Saccharomyces cerevisiae AIM34 – Altered inheritance of mitochondria protein 34, mitochondrial

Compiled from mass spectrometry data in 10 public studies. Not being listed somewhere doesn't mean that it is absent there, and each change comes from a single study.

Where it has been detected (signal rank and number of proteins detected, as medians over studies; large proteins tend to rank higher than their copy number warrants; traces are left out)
- cultured cells; #2100 of 4000 (6 studies, 2000 to 2900)

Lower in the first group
- desiccated and rehydrated soluble fraction vs total lysate, in clarified lysate of Saccharomyces cerevisiae BY4742 cells from log-phase culture: 2.1x (n=3)
- 37 °C vs 23 °C in wild type, in mitochondria isolated from Saccharomyces cerevisiae YPH499 cells: 2.3x (n=4)

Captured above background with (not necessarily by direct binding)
- GFP-Atg11 pull-down vs GFP alone, in anti-GFP pull-downs from phosphate-starved Saccharomyces cerevisiae cells: quantified only in Atg11 with Pho81 (n=4)
- DestniID-Odc1 proximity labeling vs empty-vector control, in streptavidin pull-downs of desthiobiotin-labeled proteins from Saccharomyces cerevisiae cells: quantified only in DestniID-Odc1 (n=3)